== Equus caballus Peroxiredoxin-2 (PRDX2) ==

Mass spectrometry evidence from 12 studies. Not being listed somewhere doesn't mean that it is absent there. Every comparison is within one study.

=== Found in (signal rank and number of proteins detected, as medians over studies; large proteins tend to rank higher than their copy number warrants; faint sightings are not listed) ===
  left atrium [no. 34 of 3100 (3 studies, 8 to 110)]
  right atrium [no. 59 of 3900 (2 studies, 29 to 89)]
  left ventricle [no. 64 of 3600 (2 studies, 30 to 97)]
  right ventricle [no. 97 of 4600 (1 study)]
  endometrium [no. 70 of 2000 (1 study)]
  yolk sac fluid [no. 94 of 660 (1 study)]
  deep digital flexor tendon [no. 290 of 3900 (1 study)]
  dental pulp [no. 150 of 880 (1 study)]
  superficial digital flexor tendon [no. 350 of 4600 (1 study)]
  articular cartilage [no. 340 of 3000 (1 study)]
  common digital extensor tendon [no. 390 of 3800 (1 study)]
  myofibroblasts [no. 530 of 3200 (1 study)]
  synovial fluid [no. 300 of 670 (1 study)]
  seminal plasma [no. 330 of 550 (1 study)]

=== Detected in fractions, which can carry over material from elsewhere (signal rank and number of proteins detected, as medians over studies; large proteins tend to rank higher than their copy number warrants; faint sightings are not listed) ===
  blood plasma, depleted of abundant proteins [no. 220 of 930 (1 study)]